# TCDM_05191 Thioredoxin domain-containing protein, Trypanosoma cruzi

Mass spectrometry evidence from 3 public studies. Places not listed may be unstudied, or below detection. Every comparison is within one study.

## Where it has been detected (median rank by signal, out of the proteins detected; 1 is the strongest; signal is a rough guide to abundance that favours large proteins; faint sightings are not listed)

  cultured cells	rank 780 of 3200 (3 studies, 350 to 860)
  cultured cells (Trypanosoma cruzi with Rattus norvegicus)	rank 1500 of 3100 (1 study)

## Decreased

  metacyclic trypomastigotes vs epimastigotes [Trypanosoma cruzi Sylvio X10 metacyclic trypomastigotes purified from culture vs Trypanosoma cruzi Sylvio X10 epimastigotes from axenic culture]: 2.4-fold (n=4)
  amastigotes vs epimastigotes [Trypanosoma cruzi Sylvio X10 amastigotes purified from infected H9-C2 cardiomyocyte cultures vs Trypanosoma cruzi Sylvio X10 epimastigotes from axenic culture]: 5.6-fold (n=4)
  cell-derived trypomastigotes vs epimastigotes [Trypanosoma cruzi Sylvio X10 cell culture-derived trypomastigotes from infected H9-C2 cardiomyocyte cultures vs Trypanosoma cruzi Sylvio X10 epimastigotes from axenic culture]: 3.1-fold (n=4)